Title: Metaxin-2 (Mtx2), Mus musculus (entries 1 to 191 of 382)

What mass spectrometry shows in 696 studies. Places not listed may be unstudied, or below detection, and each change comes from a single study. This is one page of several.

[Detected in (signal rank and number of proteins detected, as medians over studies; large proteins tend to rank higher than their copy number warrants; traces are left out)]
- lung tumor; #52 of 5500 (1 study)
- hematopoietic progenitor cells; #99 of 6600 (1 study)
- glomerular endothelial cells; #97 of 4000 (1 study)
- mesangial cells; #110 of 3500 (1 study)
- lung neutrophils; #220 of 3800 (1 study)
- preosteoclasts; #340 of 5600 (1 study)
- right ventricle; #390 of 4800 (4 studies, 330 to 470)
- B cells; #460 of 6000 (3 studies, 150 to 3200)
- skeletal muscle fibers; #230 of 1500 (3 studies, 230 to 380)
- left ventricle; #420 of 4700 (6 studies, 340 to 820)
- heart infarct border zone; #390 of 2900 (1 study)
- brown adipose tissue; #490 of 4300 (11 studies, middle half 380 to 660)
- cardiomyocytes; #300 of 1600 (4 studies, 200 to 430)
- kidney tubules; #580 of 6100 (2 studies, 560 to 610)
- gastruloids; #550 of 5000 (1 study)
- adipose tissue; #620 of 6500 (1 study)
- heart; #470 of 3400 (37 studies, middle half 360 to 650)
- mini-oocytes; #680 of 6000 (1 study)
- gastric epithelial cells; #620 of 4400 (1 study)
- hepatoma cells; #930 of 8600 (1 study)
- heart left ventricle; #500 of 2500 (8 studies, middle half 320 to 750)
- liver-recruited macrophages; #740 of 4600 (1 study)
- primary neurons; #1000 of 9200 (1 study)
- spinal cord neural stem cells; #860 of 5400 (1 study)
- B16 cells; #910 of 5600 (1 study)
- tibialis anterior muscle; #560 of 2000 (3 studies, 540 to 1500)
- proximal colon; #980 of 5900 (1 study)
- soleus muscle; #830 of 4200 (7 studies, 310 to 1300)
- distal colon; #1000 of 6000 (1 study)
- primary myoblasts; #930 of 5000 (2 studies, 800 to 1100)
- marginal zone B cells; #950 of 4900 (1 study)
- splenic marginal zone B cells; #950 of 4900 (1 study)
- LLC cells; #1000 of 5500 (1 study)
- frontal cortex; #1000 of 5400 (2 studies, 520 to 1600)
- Neuro-2a cells; #1000 of 5200 (4 studies, 660 to 2100)
- hypothalamus; #1100 of 6000 (7 studies, 370 to 1400)
- diaphragm; #1200 of 6100 (1 study)
- striatum; #1100 of 5200 (8 studies, middle half 790 to 1700)
- medial prefrontal cortex; #740 of 2400 (1 study)
- CD4+ T cells; #1300 of 7100 (7 studies, 92 to 1900)
- kidney; #1100 of 4800 (26 studies, middle half 860 to 1500)
- right atrium; #1100 of 5500 (2 studies, 880 to 1400)
- brain endothelial cells; #1100 of 4900 (4 studies, 990 to 1400)
- left atrium; #1100 of 5300 (2 studies, 770 to 1500)
- colon epithelium (Mus musculus with Citrobacter rodentium); #1300 of 6300 (1 study)
- lacrimal gland; #620 of 1500 (1 study)
- Ba/F3 cells; #1200 of 4900 (3 studies, 550 to 1300)
- hepatocytes; #1400 of 6600 (3 studies, 880 to 1500)
- ileum; #1300 of 6100 (1 study)
- cerebral cortex; #1200 of 5000 (13 studies, middle half 850 to 1800)
- intestinal epithelial cells; #1500 of 7300 (1 study)
- KP-1 cells; #1000 of 3600 (1 study)
- Y1 cells; #1000 of 3400 (1 study)
- cerebellum; #1300 of 5500 (9 studies, middle half 950 to 1500)
- dentate gyrus; #1200 of 4700 (1 study)
- mIMCD-3 cells; #1300 of 5100 (2 studies, 1100 to 1400)
- activated splenocytes; #1300 of 5000 (1 study)
- LM3 cells; #1300 of 5800 (1 study)
- kidney medullary cells; #1100 of 4200 (1 study)
- lung fibroblasts; #1500 of 7100 (1 study)
- thalamus; #1300 of 5200 (2 studies, 830 to 1700)
- cortex; #1200 of 4200 (3 studies, 970 to 3600)
- ventral tegmental area; #1000 of 3200 (1 study)
- muscle-tendon junction; #1100 of 3400 (1 study)
- kidney cortex; #760 of 1700 (1 study)
- MIN6 cells; #1400 of 5600 (2 studies, 1300 to 1500)
- KPK cells; #1100 of 3700 (1 study)
- pancreatic beta cells; #970 of 2700 (2 studies, 550 to 1400)
- granulosa cells; #1100 of 3200 (1 study)
- hippocampal neurons; #1600 of 7300 (2 studies, 1300 to 1900)
- neocortex; #1400 of 5100 (1 study)
- colon epithelial cells; #1300 of 4700 (5 studies, 840 to 2200)
- prefrontal cortex; #1400 of 5600 (4 studies, 990 to 2000)
- lymph node T cells; #1600 of 7000 (1 study)
- hippocampus; #1300 of 4200 (41 studies, middle half 970 to 1400)
- full-grown oocytes; #1200 of 3800 (2 studies, 980 to 1400)
- glomeruli; #1900 of 9700 (1 study)
- skin fibroblasts; #1400 of 5400 (1 study)
- neural stem cells; #1200 of 4000 (3 studies, 540 to 4300)
- cortical cultures (Mus musculus with Human alphaherpesvirus 1); #1300 of 4100 (1 study)
- oocytes and preimplantation embryos; #1000 of 2600 (1 study)
- germinal vesicle oocytes; #1200 of 3800 (2 studies, 870 to 1600)
- epididymal white adipose tissue; #1500 of 5500 (4 studies, 870 to 2300)
- pancreatic epithelial cells; #1500 of 5400 (1 study)
- small intestine; #1600 of 6000 (2 studies, 1400 to 1700)
- metaphase II oocytes; #810 of 1600 (1 study)
- pancreatic cancer cells; #1700 of 7100 (1 study)
- skeletal muscle; #1200 of 3500 (12 studies, middle half 940 to 1700)
- sperm; #1300 of 4200 (3 studies, 750 to 1800)
- dorsal root ganglion; #1800 of 7900 (3 studies, 1700 to 3300)
- brain; #1400 of 4400 (42 studies, middle half 970 to 1700)
- small cell lung cancer cells; #1600 of 5700 (1 study)
- pancreas; #1700 of 7000 (3 studies, 1600 to 1800)
- gonadal adipose tissue; #1700 of 6400 (1 study)
- cortical cultures; #1400 of 4200 (1 study)
- reprogrammed hepatocytes; #1300 of 3800 (1 study)
- extensor digitorum longus muscle; #1200 of 3400 (2 studies, 1000 to 1400)
- caudate putamen; #810 of 1500 (1 study)
- jejunum; #1600 of 5400 (3 studies, 1400 to 1800)
- quadriceps muscle; #1200 of 3100 (3 studies, 950 to 1400)
- neural retina; #1700 of 6200 (2 studies, 1500 to 1900)
- fibroblasts; #1700 of 6400 (2 studies, 1200 to 2200)
- corpus callosum; #1500 of 5100 (2 studies, 1500 to 1600)
- Purkinje cells; #1100 of 2600 (1 study)
- kidney (Mus musculus with Mouse kidney parvovirus); #990 of 2100 (1 study)
- nucleus accumbens; #850 of 1500 (3 studies, 680 to 1100)
- glomerulus; #1600 of 5100 (4 studies, 220 to 2400)
- retinal progenitor cells; #1500 of 4700 (1 study)
- medial forebrain bundle; #840 of 1500 (1 study)
- ventral mesencephalon; #850 of 1500 (1 study)
- tendon; #1300 of 3600 (1 study)
- prostate; #1200 of 3100 (2 studies, 570 to 1900)
- hippocampal CA pyramidal cell layer; #1400 of 3800 (1 study)
- stomach; #2000 of 7700 (3 studies, 1300 to 2700)
- gastrocnemius muscle; #1300 of 3400 (5 studies, 810 to 1600)
- C2C12 myotubes; #1400 of 3800 (3 studies, 1000 to 2600)
- splenic red pulp macrophages; #1800 of 6400 (1 study)
- primary hepatocytes; #1600 of 4900 (2 studies, 1100 to 2200)
- macrophages; #1700 of 5500 (2 studies, 1500 to 1900)
- skin; #1600 of 5100 (2 studies, 82 to 3200)
- retina; #1500 of 4500 (11 studies, middle half 1300 to 1900)
- cortical neurons; #1700 of 5500 (7 studies, 520 to 2400)
- BV-2 cells; #1900 of 6200 (3 studies, 1600 to 2600)
- embryonic cerebral cortex; #1900 of 6200 (2 studies, 1500 to 2200)
- cecum; #1500 of 4200 (1 study)
- triceps brachii muscle; #1100 of 2000 (1 study)
- T cells; #2000 of 6800 (2 studies, 330 to 3600)
- liver; #1700 of 5000 (78 studies, middle half 1400 to 2000)
- pancreatic islets; #1800 of 5900 (5 studies, 1400 to 3300)
- subcutaneous white adipose tissue; #1900 of 6100 (3 studies, 1700 to 2100)
- pancreatic cancer organoids; #1700 of 5100 (1 study)
- small intestine epithelium; #1600 of 4200 (2 studies, 850 to 2300)
- flexor digitorum brevis muscle; #1000 of 1700 (1 study)
- cultured hippocampal neurons; #1600 of 4400 (1 study)
- kidney glomerulus; #2300 of 8800 (1 study)
- 2-cell embryo; #1100 of 1800 (2 studies, 810 to 1300)
- testis; #1800 of 5200 (9 studies, middle half 1500 to 2100)
- large intestine; #2100 of 7300 (1 study)
- Pfa1 embryonic fibroblasts; #1100 of 1900 (1 study)
- mixed forebrain culture; #1400 of 3300 (1 study)
- forebrain; #2200 of 7600 (1 study)
- Hoxb8-derived macrophages; #1800 of 5100 (2 studies, 1500 to 2100)
- back skin; #1500 of 3600 (1 study)
- peritoneal macrophages; #2100 of 6800 (1 study)
- oocytes; #1500 of 3600 (4 studies, 870 to 2000)
- olfactory bulb; #1600 of 3600 (3 studies, 710 to 1900)
- spleen B cells; #2000 of 5900 (2 studies, 120 to 3900)
- spinal cord; #1500 of 3500 (3 studies, 1000 to 2100)
- IMG microglial cells; #2300 of 7700 (2 studies, 2200 to 2500)
- cochlea; #1000 of 1500 (1 study)
- 1-cell embryo; #1200 of 2000 (2 studies, 850 to 1500)
- reticulocytes; #1200 of 1900 (1 study)
- submandibular gland; #1700 of 3900 (1 study)
- gonadal white adipocytes; #2300 of 7600 (1 study)
- microglia; #2100 of 6100 (8 studies, middle half 1800 to 2400)
- circle of Willis; #1700 of 4000 (1 study)
- embryonic fibroblasts; #2000 of 5500 (22 studies, middle half 1500 to 2400)
- inhibitory forebrain neurons; #1700 of 3800 (1 study)
- cortico-hippocampal neurons; #1700 of 3800 (1 study)
- Paneth cells; #1800 of 4600 (1 study)
- lymph node fibroblastic reticular cells; #1400 of 2800 (1 study)
- 3T3-L1 adipocytes; #1500 of 3000 (1 study)
- ovary; #2300 of 6900 (2 studies, 2200 to 2400)
- neuroblastoma tumor; #2500 of 8200 (2 studies, 1900 to 3200)
- spinal cord stem cell cultures; #1900 of 4900 (1 study)
- iKras PDAC cells; #2000 of 5100 (1 study)
- muscle; #1600 of 3500 (2 studies, 1200 to 2100)
- γδT17 cells; #2200 of 6100 (1 study)
- bEnd.3 cells; #2100 of 5300 (2 studies, 1800 to 2300)
- CT26 cells; #1300 of 2100 (1 study)
- AML12 cells; #1800 of 4100 (3 studies, 1700 to 2900)
- round spermatids; #2200 of 6100 (2 studies, 2000 to 2500)
- spermatocytes; #2400 of 7000 (1 study)
- alveolar macrophages; #1800 of 4000 (1 study)
- Th2 cells; #2400 of 7200 (2 studies, 2100 to 2800)
- peritoneal mast cells; #2000 of 4700 (1 study)
- 8-cell embryo; #1400 of 2400 (3 studies, 780 to 2400)
- blastocyst; #1900 of 4200 (3 studies, 1100 to 3200)
- bone marrow-derived macrophages; #2300 of 6300 (6 studies, 1800 to 3300)
- activated B cells; #2600 of 7800 (2 studies, 2100 to 3100)
- blood progenitor cells; #2600 of 8300 (1 study)
- dentate gyrus granule cell layer; #1800 of 3700 (1 study)
- cortical neurons (Mus musculus with West Nile virus); #2000 of 4800 (1 study)
- thymus; #2600 of 7900 (2 studies)
- forepaw; #1700 of 3500 (1 study)
- aorta; #2000 of 4400 (3 studies, 1700 to 3000)
- osteoclasts; #1700 of 3400 (1 study)
- intestinal organoids; #2000 of 4600 (3 studies, 1800 to 2100)
- embryo; #2200 of 5400 (2 studies, 1900 to 2600)
- RAW264.7 cells (Mus musculus with Streptococcus suis); #1600 of 2800 (1 study)
- Th17 cells; #1700 of 3100 (1 study)